## ywhaba – 14-3-3 protein beta/alpha-A, Danio rerio [Q5PRD0]

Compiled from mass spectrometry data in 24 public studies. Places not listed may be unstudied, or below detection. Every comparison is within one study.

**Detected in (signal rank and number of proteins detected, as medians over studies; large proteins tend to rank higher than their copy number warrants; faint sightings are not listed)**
retina | rank 15 of 1300 (1 study)
telencephalon | rank 15 of 700 (1 study)
sperm | rank 51 of 4700 (1 study)
tectum and habenula | rank 30 of 720 (1 study)
medulla oblongata | rank 30 of 580 (1 study)
brain | rank 39 of 800 (1 study)
embryo | rank 98 of 3800 (3 studies, 46 to 180)
testis | rank 53 of 1100 (1 study)
eye | rank 66 of 1700 (2 studies, 57 to 75)
atrium | rank 120 of 5300 (1 study)
ventricle | rank 160 of 5000 (1 study)
liver | rank 120 of 3000 (2 studies, 110 to 130)
PAC2 cells | rank 210 of 6400 (1 study)
heart | rank 95 of 1200 (1 study)
larva | rank 110 of 1300 (3 studies, 52 to 340)
larval trunk | rank 260 of 5700 (1 study)
heart ventricle | rank 100 of 440 (1 study)
heart atrium | rank 140 of 830 (1 study)
endothelial cells | rank 220 of 2000 (1 study)

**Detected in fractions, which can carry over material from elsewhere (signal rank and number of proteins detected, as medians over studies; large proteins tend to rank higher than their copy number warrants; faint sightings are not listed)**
brain, myelin | rank 74 of 480 (1 study)
lens, cortex | rank 200 of 1600 (1 study)
lens, nucleus | rank 220 of 1500 (1 study)
retina photoreceptors, outer segments | rank 290 of 1000 (1 study)
skeletal muscle, mitochondria | rank 310 of 1100 (1 study)

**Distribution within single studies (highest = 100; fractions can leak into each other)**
fractions of heart ventricle: whole 100, half-decellularized extracellular matrix 46, decellularized extracellular matrix 33